**COX2 (Cytochrome c oxidase subunit 2) in Saccharomyces cerevisiae**

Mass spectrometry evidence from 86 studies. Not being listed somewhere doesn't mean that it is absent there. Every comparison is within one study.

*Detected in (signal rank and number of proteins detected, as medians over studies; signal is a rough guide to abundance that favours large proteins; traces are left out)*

* meiotic cells; no. 230 of 2600 (1 study)
* colonies; no. 410 of 2500 (1 study)
* cultured cells; no. 960 of 3200 (67 studies, middle half 500 to 1400)
* yeast bread (Triticum aestivum with Saccharomyces cerevisiae); no. 930 of 1400 (1 study)

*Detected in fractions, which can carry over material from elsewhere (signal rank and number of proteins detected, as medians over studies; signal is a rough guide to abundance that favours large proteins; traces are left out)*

* cultured cells, mitochondria; no. 66 of 2600 (7 studies, 21 to 450)
* cultured cells, 3,000 g pellet; no. 200 of 3900 (1 study)
* cultured cells, 1,000 g pellet; no. 260 of 3900 (1 study)
* cultured cells, nucleus; no. 280 of 3300 (1 study)
* cultured cells, vacuolar membrane; no. 430 of 2600 (1 study)
* cultured cells, insoluble fraction; no. 490 of 3000 (2 studies, 410 to 570)
* cultured cells, 6,000 g pellet; no. 640 of 4000 (1 study)

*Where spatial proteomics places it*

* mitochondrion; yeast cells

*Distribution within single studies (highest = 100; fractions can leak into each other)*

* fractions of cultured cells: 3,000 g pellet 100, 1,000 g pellet 84, 6,000 g pellet 24, 12,000 g pellet 1

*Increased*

* tunicamycin (4 h) vs untreated, in wild-type Saccharomyces cerevisiae cells grown in SCD medium: 1.7x (n=4)
* nitrogen limitation (C/N 30) vs carbon limitation, in Saccharomyces cerevisiae chemostat cultures at dilution rate 0.2 per hour: 2.8x (n=2)
* nitrogen limitation (C/N 50) vs carbon limitation, in Saccharomyces cerevisiae chemostat cultures at dilution rate 0.2 per hour: 3.9x (n=2)
* nitrogen limitation (C/N 115) vs carbon limitation, in Saccharomyces cerevisiae chemostat cultures at dilution rate 0.2 per hour: 5.4x (n=2)
* glycerol-evolved clones vs parental strain, grown in the glycerol evolution medium, in diploid wine yeast Saccharomyces cerevisiae cultures grown in the glycerol evolution medium (glycerol, phenylalanine, threonine): 2.7x (n=3)
* spe1 deletion vs wild type, both under 6 h nitrogen starvation, in Saccharomyces cerevisiae BY4741 yeast cells: 1.8x (n=4)
* rrp6 deletion vs wild type, both naive, in Saccharomyces cerevisiae BY4741 rrp6 deletion cells vs Saccharomyces cerevisiae BY4741 wild-type cells: 6x (n=4)
* 2 h glycerol at 37°C vs glucose, wild type, in Saccharomyces cerevisiae BY4741 cells: 1.7x (n=4)
* ethanol vs glucose as carbon source, wild type, in Saccharomyces cerevisiae cells: 8.4x (n=4)
* oleate vs glucose as carbon source, in whole cells of Saccharomyces cerevisiae strain BY4741: 1.9x (n=4)
* 37 °C vs 23 °C in wild type, in mitochondria isolated from Saccharomyces cerevisiae YPH499 cells: 2x (n=4)

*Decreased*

* 37 °C for 60 min vs 25 °C, Hsf1-depleted Msn2/4-deleted cells, in Saccharomyces cerevisiae cells: 1.6x (n=3)
* GC7 vs no GC7, both in wild type under 6 h nitrogen starvation, in Saccharomyces cerevisiae BY4741 yeast cells: 2x (n=4)
* GC7 vs no GC7, both in spe1 deletion under 6 h nitrogen starvation, in Saccharomyces cerevisiae BY4741 yeast cells: 3.6x (n=4)
* pho81 deletion vs wild type, both under phosphate starvation, in Saccharomyces cerevisiae W303-derived yeast cells: 2.8x (n=3)
* atg13 deletion vs wild type, both under nitrogen starvation, in Saccharomyces cerevisiae W303-derived yeast cells: 1.5x (n=3)
* 8 mM DTT (2 h) vs untreated, in whole-cell homogenate of Saccharomyces cerevisiae (strain SSY122) cells grown in SCD medium: 2.7x (n=3)
* prior heat shock vs no heat shock, 1 h glucose starvation, in haploid Saccharomyces cerevisiae cells grown in SCD medium: 1.5x (n=4)

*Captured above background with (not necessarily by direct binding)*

* wild-type uS5-FTP pull-down vs FTP alone, in FTP affinity purifications from Saccharomyces cerevisiae cells: quantified only in uS5 wild type (n=4)
* Phb1-ALFA pull-down vs untagged wild type, both treated with DSG, in anti-ALFA pull-downs from isolated mitochondria of Saccharomyces cerevisiae W303 strains: 2.1x (n=5)
* Mic60-PA pull-down vs untagged wild-type control, in Protein A affinity purifications from Saccharomyces cerevisiae mitochondria: 9.4x (n=4)
* Aim11-HA pull-down vs empty vector, in anti-HA immunoprecipitates from isolated mitochondria of Saccharomyces cerevisiae: 7.8x (n=2)